== MGAL_10B074313 – Splicing factor, arginine/serine-rich 7 in Mytilus galloprovincialis ==

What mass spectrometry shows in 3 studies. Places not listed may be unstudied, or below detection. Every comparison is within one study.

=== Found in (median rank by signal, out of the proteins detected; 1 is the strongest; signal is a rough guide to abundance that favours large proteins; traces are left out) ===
* gill | rank 890 of 3600 (1 study)
* hemocytes | rank 550 of 1100 (1 study)
* oocytes | rank 1500 of 2700 (1 study)